## Homo sapiens CCDC186 Coiled-coil domain-containing protein 186 [Q7Z3E2]

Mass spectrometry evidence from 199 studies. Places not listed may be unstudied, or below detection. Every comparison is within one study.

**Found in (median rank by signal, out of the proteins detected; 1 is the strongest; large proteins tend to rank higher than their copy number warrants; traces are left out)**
• hESC-derived organoids | rank 920 of 7200 (1 study)
• myotubes | rank 850 of 4800 (1 study)
• urinary bladder | rank 570 of 1600 (1 study)
• urothelial cells | rank 1600 of 7500 (1 study)
• LS1034 cells | rank 1800 of 7900 (1 study)
• urothelial cells (Homo sapiens with BK polyomavirus) | rank 1800 of 7500 (1 study)
• renal proximal tubular epithelial cells | rank 1900 of 7500 (1 study)
• renal proximal tubular epithelial cells (Homo sapiens with BK polyomavirus) | rank 2000 of 7500 (1 study)
• NCM460 cells | rank 840 of 1300 (1 study)
• HFFF2 cells (Homo sapiens with Human betaherpesvirus 5) | rank 2000 of 6800 (1 study)
• colorectal cancer organoids | rank 1900 of 6200 (1 study)
• pancreatic islets | rank 1700 of 4700 (1 study)
• Ishikawa cells | rank 2200 of 6800 (1 study)
• HaCaT cells (Homo sapiens with Human alphaherpesvirus 1) | rank 2100 of 5800 (1 study)
• hCMEC/D3 cells | rank 1600 of 3200 (1 study)
• ovarian clear cell carcinoma cells | rank 2200 of 6100 (1 study)
• kidney tubular epithelial cells | rank 2700 of 9200 (1 study)
• NCI-H929 cells | rank 2700 of 8500 (1 study)
• fibroblasts (Homo sapiens with Murine respirovirus) | rank 2500 of 7300 (1 study)
• MCF7 and T47D cells | rank 2500 of 7400 (1 study)
• colon cancer cells | rank 2500 of 6100 (1 study)
• HFFF2 cells | rank 2600 of 6700 (1 study)
• GP2d cells | rank 2600 of 6700 (1 study)
• luminal progenitor cells | rank 2500 of 5800 (1 study)
• mammary xenograft tumor (Homo sapiens with Mus musculus) | rank 3000 of 8100 (1 study)
• HFFF-TERT fibroblasts (Homo sapiens with Human betaherpesvirus 5) | rank 2800 of 7000 (2 studies, 1600 to 4100)
• HPAC cells | rank 2700 of 6100 (1 study)
• VCaP cells | rank 2900 of 7100 (1 study)
• iPSC-derived cardiomyocytes | rank 3600 of 11000 (1 study)
• OECM-1 cells | rank 2800 of 6700 (1 study)
• OCI-Ly1 cells | rank 3100 of 7900 (1 study)
• KBM-7 cells | rank 3100 of 7500 (1 study)
• Calu-3 cells (Homo sapiens with Severe acute respiratory syndrome coronavirus 2) | rank 3100 of 7400 (1 study)
• LNCaP AI cells | rank 3000 of 6700 (1 study)
• fibroblasts (Homo sapiens with human cytomegalovirus) | rank 2900 of 6600 (1 study)
• cultured cancer cells | rank 3300 of 8300 (1 study)
• MM.1S cells | rank 3100 of 7000 (3 studies, 2800 to 4900)
• SNU-C5 cells (Homo sapiens with Escherichia coli) | rank 3600 of 9100 (1 study)
• IMR-90 cells | rank 3400 of 8100 (1 study)
• thymus | rank 2100 of 3100 (1 study)
• ARPE-19 cells | rank 3500 of 8300 (1 study)
• embryoid bodies | rank 3700 of 9500 (1 study)
• COR-L24 cells | rank 3500 of 8500 (1 study)
• SNU-C5 cells | rank 3400 of 8000 (1 study)
• JJN-3 cells | rank 3500 of 8400 (1 study)
• HFFF-TERT fibroblasts (Homo sapiens with human cytomegalovirus) | rank 3300 of 7300 (1 study)
• A375 cells | rank 3400 of 7900 (2 studies, 1700 to 5200)
• SW620 cells | rank 3500 of 7900 (1 study)
• skin | rank 2300 of 3400 (1 study)
• 22Rv1 cells | rank 3400 of 7300 (1 study)
• LS180 cells | rank 4100 of 11000 (1 study)
• SW480 cells | rank 3600 of 7900 (5 studies, 2800 to 5200)
• OVCAR-8 cells | rank 3300 of 6600 (1 study)
• KMS-34 cells | rank 2800 of 4700 (1 study)
• fibroblasts | rank 3400 of 7000 (2 studies, 2600 to 4200)
• PANC-1 cells | rank 3500 of 7200 (2 studies, 3400 to 3500)
• Huh7 cells | rank 4200 of 10000 (2 studies, 2900 to 5500)
• pancreatic cancer cell lines | rank 2400 of 3500 (1 study)
• prefrontal cortex | rank 3800 of 8500 (1 study)
• TT cells | rank 3800 of 8100 (1 study)
• PSN1 cells | rank 4100 of 8900 (1 study)
• U1 cells (Homo sapiens with Human immunodeficiency virus 1) | rank 3500 of 6400 (1 study)
• RKO cells | rank 3700 of 7000 (1 study)
• synovial membrane | rank 3700 of 7000 (1 study)
• soleus muscle | rank 3400 of 5800 (1 study)
• MDA-MB-468 cells | rank 4100 of 8800 (2 studies, 3900 to 4400)
• cultured breast cell line | rank 3700 of 6900 (1 study)
• esophagus | rank 3500 of 6000 (1 study)
• KURAMOCHI cells | rank 3300 of 5100 (1 study)
• fibroblasts (Homo sapiens with Human betaherpesvirus 5) | rank 3800 of 6900 (1 study)
• intestinal organoid monolayers (Homo sapiens with microbial community) | rank 3700 of 6300 (1 study)
• mesenchymal stem cells | rank 3800 of 6900 (2 studies, 3200 to 4500)
• KM12L4a cells | rank 3500 of 5600 (1 study)
• colon organoids | rank 4000 of 7500 (1 study)
• HepG2 cells | rank 4100 of 7700 (2 studies, 3700 to 4500)
• Flp-In T-REx 293 cells | rank 4300 of 8300 (1 study)
• bronchial epithelial cells (Homo sapiens with Severe acute respiratory syndrome coronavirus 2) | rank 3400 of 5400 (1 study)
• skin organoid epidermis | rank 4000 of 7100 (1 study)
• HCT116 cells | rank 4000 of 7000 (8 studies, middle half 3600 to 4200)
• BT-20 cells | rank 4300 of 8100 (1 study)
• bronchial epithelial cells (Homo sapiens with Severe acute respiratory syndrome-related coronavirus) | rank 3500 of 5400 (1 study)
• U2OS cells | rank 4200 of 7700 (4 studies, 3500 to 6300)
• IGROV1 cells | rank 3400 of 5200 (1 study)
• NCI-H1568 cells | rank 4000 of 7200 (1 study)
• HT-1080 cells | rank 4500 of 8900 (1 study)
• organotypic epidermis | rank 3900 of 6700 (1 study)
• K562 cells | rank 4400 of 8200 (2 studies, 3200 to 5600)
• choroid plexus organoids | rank 3900 of 6300 (1 study)
• TIG-3 cells | rank 4000 of 6700 (1 study)
• DLD-1 cells | rank 4700 of 9300 (2 studies, 3600 to 5800)
• KYSE-270 cells | rank 4500 of 8300 (1 study)
• colon goblet cells | rank 4000 of 6800 (1 study)
• Hs 578T cells | rank 3600 of 5500 (1 study)
• bronchial epithelial cells | rank 3600 of 5500 (1 study)
• KM12 cells | rank 4000 of 6700 (1 study)
• iPSC-derived microglia | rank 4000 of 6500 (1 study)
• RC-K8 cells | rank 4400 of 7800 (1 study)
• mesangial cells | rank 4200 of 6800 (1 study)
• SK-MEL-28 cells | rank 5200 of 11000 (1 study)
• HEK293 cells | rank 4400 of 7700 (7 studies, 2900 to 5500)
• A549 cells (Homo sapiens with Influenza A virus) | rank 4800 of 8800 (2 studies, 4700 to 5000)
• transplanted colon organoids | rank 4200 of 6700 (1 study)
• LNCaP cells | rank 4500 of 7600 (2 studies, 4100 to 4900)
• VL-17A cells | rank 4100 of 6100 (1 study)
• trophectoderm-like cells | rank 4900 of 8600 (1 study)
• A549-ACE2 cells | rank 4200 of 6300 (1 study)
• A-498 cells | rank 4500 of 7400 (1 study)
• granulosa cells | rank 4000 of 5700 (1 study)
• bone marrow plasma cells | rank 4100 of 5900 (1 study)
• exocrine pancreas | rank 4300 of 6700 (1 study)
• endothelial colony forming cells | rank 4900 of 8300 (1 study)
• K029A cells | rank 4300 of 6600 (1 study)
• MDA-MB-231 cells | rank 4700 of 7700 (7 studies, 1800 to 5700)
• KM12SM cells | rank 4400 of 6700 (1 study)
• A549-ACE2 cells (Homo sapiens with Severe acute respiratory syndrome coronavirus 2) | rank 4300 of 6300 (1 study)
• KM12C cells | rank 4500 of 6800 (1 study)
• A549 cells (Homo sapiens with Simian adenovirus Y25 with Severe acute respiratory syndrome coronavirus 2) | rank 4400 of 6400 (1 study)
• MEL202 R625G-DEG cells | rank 4900 of 7900 (1 study)
• prostate cancer organoids | rank 4600 of 7100 (1 study)
• pancreatic cancer cells | rank 4400 of 6300 (1 study)
• bone marrow mesenchymal stem cells | rank 4600 of 7100 (1 study)
• SEM cells | rank 5000 of 8100 (1 study)
• Ramos cells | rank 4500 of 6600 (1 study)
• NALM-6 cells | rank 5000 of 8100 (1 study)
• MAST109 cells | rank 5200 of 8700 (1 study)
• induced pluripotent stem cells | rank 5000 of 7900 (3 studies, 4500 to 6400)
• A549 cells | rank 4800 of 7300 (9 studies, middle half 3800 to 4900)
• pericytes (Homo sapiens with Severe acute respiratory syndrome coronavirus 2) | rank 4500 of 6500 (1 study)
• embryonic stem cells | rank 5300 of 9000 (1 study)
• hTERT RPE-1 cells | rank 5000 of 7800 (2 studies, 4700 to 5300)
• KCNR cells | rank 5300 of 8700 (1 study)
• placenta barrier model | rank 4700 of 7000 (1 study)
• osteoblasts | rank 4800 of 7100 (1 study)
• T-ALL cells | rank 4900 of 7500 (1 study)
• Mast97 cells | rank 5300 of 8700 (1 study)
• 1321N1 cells | rank 6000 of 11000 (1 study)
• HMy2.C1R cells | rank 5100 of 7700 (1 study)
• giant cell tumor of bone cells | rank 4900 of 7000 (1 study)
• iPSC-derived neural cells | rank 5300 of 8300 (1 study)
• HT-29 cells | rank 5300 of 8300 (4 studies, 2000 to 5700)
• valve interstitial cells | rank 5100 of 7600 (1 study)
• 1BR3-hTERT cells | rank 5000 of 7400 (1 study)
• foreskin fibroblasts | rank 5000 of 7200 (1 study)
• MD55A3 cells | rank 5100 of 7700 (1 study)
• HEK293T cells | rank 5100 of 7600 (5 studies, 2500 to 6200)
• SH-SY5Y cells | rank 5500 of 8700 (3 studies, 2200 to 6200)
• MCF7 cells | rank 5300 of 8300 (5 studies, 2600 to 5700)
• lentoid bodies | rank 5600 of 8700 (1 study)
• MCF10A cells | rank 5500 of 8400 (2 studies, 4900 to 6200)
• prostate cancer cells | rank 6000 of 9600 (1 study)
• HaCaT cells | rank 5800 of 8400 (3 studies, 2100 to 6200)
• T-REx-293 cells | rank 6000 of 8900 (1 study)
• colorectal tumor | rank 6800 of 10000 (1 study)

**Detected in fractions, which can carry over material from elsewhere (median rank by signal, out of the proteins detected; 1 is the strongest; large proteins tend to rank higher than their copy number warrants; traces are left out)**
• fibroblasts, organelles (Homo sapiens with Murine respirovirus) | rank 1700 of 6700 (1 study)
• fibroblasts, organelles | rank 1700 of 6700 (1 study)

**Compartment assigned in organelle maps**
• cytosol | SGBS preadipocytes

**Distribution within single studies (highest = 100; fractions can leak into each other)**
• prostate cancer cell lines 100, large intestine cancer cell lines 74, stomach cancer cell lines 67, breast cancer cell lines 67, down to biliary tract cancer cell lines 38
• HCC70 cells 100, HCC1954 cells 89, HCC1187 cells 84, MCF7 cells 72, down to BT-549 cells 48
• SUM185PE cells 100, HCC1937 cells 80, MDA-MB-453 cells 52, MDA-MB-468 cells 41, down to HCC2157 cells 26
• HT-29 cells 100, induced pluripotent stem cells 44, RKO cells 42
• SUP-B15 cells 100, COG-LL-319h cells 77, TALL-104 cells 76, COG-LL-402h cells 76, down to ALL-PO cells 23
• COR-L24 cells 100, TT cells 76, KYSE-270 cells 42, SU.86.86 cells 4
• HPAC cells 100, PANC-1 cells 53, Panc 10.05 cells 31, SW1990 cells 17, down to MIA PaCa-2 cells 6
• fractions of HEK293T cells: whole 100, microsomes 78, REEP5-positive ER membrane vesicles 52
• fractions of HEK293T cells: whole 100, microsomes 77, SEC61b-positive ER membrane vesicles 56

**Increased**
• SARS-CoV-2 infection (24 h) vs mock, in human Calu-3 cells: 1.3-fold (n=3)
• covalent PIN1 inhibitor CL41 vs DMSO, in cultured human cells: 1.4-fold (n=2)
• covalent PIN1 inhibitor CL71 vs DMSO, in cultured human cells: 1.5-fold (n=2)
• embryoid body differentiation vs undifferentiated stem cells, in embryoid bodies differentiated from human HS980 embryonic stem cells vs human HS980 embryonic stem cells: 1.4-fold (n=3)
• DAP5 shRNA knockdown vs non-targeting shRNA, in human H9 embryonic stem cells grown on Matrigel after passage on mouse feeder fibroblasts: 4.4-fold (n=4)
• orthochromatic stage vs polychromatophilic stage, in FACS-sorted erythroid cells from in vitro differentiation of human CD34+ hematopoietic stem and progenitor cells: 1.9-fold (n=4)
• auxin-induced UPF1 depletion (18 h) vs DMSO, in human HCT116 cells with auxin-inducible degron-tagged UPF1: 1.6-fold (n=5)
• auxin-induced UPF1 depletion (24 h) vs DMSO, in human HCT116 cells with auxin-inducible degron-tagged UPF1: 2.2-fold (n=4)
• miR-34a vs negative control siRNA, in human HEK293T cells: 1.3-fold (n=5)
• abasic-modified miR-34a vs negative control siRNA, in human HEK293T cells: 1.3-fold (n=5)
• ionizing radiation-induced senescence vs proliferating cells, in human hTERT RPE-1 retinal pigment epithelial cells: 1.8-fold (n=4)
• Ngn2-induced neurons (18 days) vs hiPSCs, in human hiPSC-derived Ngn2-induced neurons vs human hiPSCs: 3.7-fold (n=2)
• day 1 vs day 0 of neuronal differentiation, in H9 human embryonic stem cells differentiating into induced neurons by NGN2 induction: 1.9-fold (n=2)
• day 17 of differentiation vs day 0, in human induced pluripotent stem cells differentiated into keratinocytes in culture: 3-fold (n=5)
• day 17 of differentiation vs day 0 iPSCs, in human Ff-I01 iPSCs differentiated into hepatocyte-like cells in 2D culture: 1.8-fold (n=2)
• basal-out suspension culture vs Matrigel culture, both in differentiation medium for 6 days, in human jejunal enteroids derived from adult stem cells: 2.6-fold (n=4)
• differentiation day 3 (72 h) vs proliferating myoblasts (day -1), in immortalized human KM155C25 skeletal muscle satellite cells: 1.9-fold (n=3)
• differentiation day 4 (96 h) vs proliferating myoblasts (day -1), in immortalized human KM155C25 skeletal muscle satellite cells: 2-fold (n=3)
• 10 nM R1881 vs ethanol vehicle, in human LNCaP cells grown in charcoal-stripped serum medium: 1.9-fold (n=3)
• long-term estrogen-deprived (LTED) cells in their own estrogen-free medium vs parental cells in normal medium, in human MCF7 breast cancer cells: 1.5-fold (n=3)
• palbociclib (7 days) vs DMSO, in serum-containing medium, in human MDA-MB-231 breast cancer cells: 1.3-fold (n=2)
• RMC-7977 (168 h) vs DMSO, in human PANC-1 pancreatic cancer cells: 1.6-fold (n=3)
• day 59 duct-like organoids vs day 13 pancreatic progenitors, in pancreatic cells differentiated in vitro from human embryonic stem cell line HUES8: 1.5-fold (n=3)
• 5 uM brequinar (7 days) vs DMSO, in human PaTu-8902 pancreatic cancer cells: 1.4-fold (n=3)
• CTCF degradation by IAA (48 h) vs untreated, in human SEM B-cell acute lymphoblastic leukemia cells carrying an auxin-inducible degron on CTCF: 1.3-fold (n=3)
• 10-fold excess cysteine vs complete medium (24 h), in human SKBR3 cells: 1.8-fold (n=3)
• MVA infection (12 h) vs mock-infected (12 h), in PMA-differentiated human THP-1 macrophages: 1.6-fold (n=2)
• MVA infection with cytosine arabinoside (12 h) vs mock-infected (12 h), in PMA-differentiated human THP-1 macrophages: 1.5-fold (n=2)
• TBXT-inhibiting DARPin D4 vs control DARPin E3_5, both with non-targeting sgRNA, in human UM-Chor1 chordoma cells expressing Cas9: 1.5-fold (n=3)
• 1 nM R1881 for 28 h vs DMSO, in human VCaP prostate cancer cells after 2 days in hormone-deprived medium: 1.9-fold (n=3)

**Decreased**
• embryoid bodies vs iPSCs, in embryoid bodies differentiated from human hi12 iPSCs vs human hi12 induced pluripotent stem cells: 1.5-fold (n=3)
• hypoxia (1% O2, 1 week) vs normoxia (21% O2), in human HEK293 wild-type cells: 1.9-fold (n=3)
• Torin2 (24 h) vs DMSO, in human HMC3 microglial cells: 2.2-fold (n=3)
• day 4 vs day 0 of neuronal differentiation, in H9 human embryonic stem cells differentiating into induced neurons by NGN2 induction: 1.3-fold (n=2)
• day 6 vs day 0 of neuronal differentiation, in H9 human embryonic stem cells differentiating into induced neurons by NGN2 induction: 1.4-fold (n=2)
• day 8 vs day 0 of neuronal differentiation, in H9 human embryonic stem cells differentiating into induced neurons by NGN2 induction: 1.9-fold (n=2)
• day 10 vs day 0 of neuronal differentiation, in H9 human embryonic stem cells differentiating into induced neurons by NGN2 induction: 2.2-fold (n=2)
• day 3 of neuronal differentiation vs undifferentiated iPSCs, in human KOLF2.1J iPSCs differentiated into neurons in culture: 2.2-fold (n=5)
• H1N1 (MOI 5, 48 h) vs mock infection, in human iPSC-derived (KOLF2.1J) neurons differentiated for 21 days: 1.6-fold (n=3)
• LNCaP prostate cancer cells vs benign RWPE-1 cells, both in MEM, in human LNCaP prostate cancer cells vs human RWPE-1 benign prostate epithelial cells: 1.6-fold (n=3)
• PC3 prostate cancer cells vs benign RWPE-1 cells, both in MEM, in human PC3 prostate cancer cells vs human RWPE-1 benign prostate epithelial cells: 2.1-fold (n=3)
• signet ring carcinoma cells vs non-cancerous epithelial cells, in laser-microdissected cells from formalin-fixed prostate tissue of a patient with signet ring cell carcinoma: 1.8-fold (n=3)
• castration-resistant LNCaP-AI vs hormone-naive LNCaP tumours, in orthotopic tumours from human LNCaP prostate cancer cells grown in the prostate of male nude mice: 3.6-fold (n=3)
• KSFM vs MEM culture medium in RWPE-1 cells, in human RWPE-1 benign prostate epithelial cells: 1.8-fold (n=3)
• SW620 vs SW480 cells, in human SW620 colorectal adenocarcinoma cells vs human SW480 colorectal adenocarcinoma cells: 1.3-fold (n=3)
• hypospermatogenesis vs obstructive azoospermia with normal spermatogenesis, in formalin-fixed paraffin-embedded testis biopsies from men with azoospermia: 2.1-fold (n=9)
• Sertoli cell only syndrome vs obstructive azoospermia with normal spermatogenesis, in formalin-fixed paraffin-embedded testis biopsies from men with azoospermia: 3.7-fold (n=9)
• prostratin vs untreated, in human U1 promonocytic cells latently infected with HIV-1: 1.7-fold (n=3)
• DON vs untreated, in human U1 promonocytic cells latently infected with HIV-1: 1.4-fold (n=3)
• DON plus prostratin vs untreated, in human U1 promonocytic cells latently infected with HIV-1: 1.4-fold (n=3)
• temozolomide for 6 days vs untreated, in human U251 glioblastoma cells under continuous temozolomide treatment: 1.6-fold (n=5)
• stage T2-T3 grade 3 vs stage Ta grade 1 tumours, in urothelial bladder cancer tissue from patients: 2.6-fold (n=6)

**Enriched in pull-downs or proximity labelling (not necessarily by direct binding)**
• anti-Protrudin immunoprecipitation vs no-antibody control, in immunoprecipitates from DSP-crosslinked human HCT116 cells: quantified only in Protrudin IP (n=3)
• APEX2-HspB2 with equimolar HspB3 vs APEX2-NLS control, in streptavidin pull-downs of biotinylated proteins from human HEK293T cells: quantified only in HspB2 + HspB3 equimolar (n=2)

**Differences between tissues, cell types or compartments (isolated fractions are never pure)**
• late vs early endosomes, infected without amphotericin B, in Homo sapiens A549 cells: 2.8-fold higher (n=3)
• nucleus vs cytosol, resting cells, in Homo sapiens CD4+ T cells: 2.7-fold lower (n=3)
• membrane/organelle fraction vs cytosol, resting cells, in Homo sapiens CD4+ T cells: 1.9-fold lower (n=3)
• microsomes vs cell lysate, in human HEK293T cells expressing cleavable epitope-tagged REEP5: 1.4-fold lower (n=3)
• microsomes vs cell lysate, in human HEK293T cells expressing cleavable epitope-tagged SEC61b: 1.4-fold lower (n=3)
• HT-29 cells vs iPSCs, in Homo sapiens: 2.3-fold higher (n=3)

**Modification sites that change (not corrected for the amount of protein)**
• S727 phosphorylation (Q7Z3E2): kinase-dead DYRK1A(K188R)-SFB vs wild-type DYRK1A-SFB overexpression, in human RPE-1 retinal pigment epithelial cells: 1.3-fold lower (n=4)
• S729 phosphorylation (Q7Z3E2): doxycycline-induced KRAS G12D vs vehicle, in human iPSC-derived alveolar epithelial type 2 cells carrying doxycycline-inducible KRAS G12D: 1.4-fold higher (n=4)
• Y141 phosphotyrosine (Q7Z3E2): pirtobrutinib vs DMSO in BTK L528W cells, in human TMD8 lymphoma cells expressing BTK: 1.4-fold lower (n=3)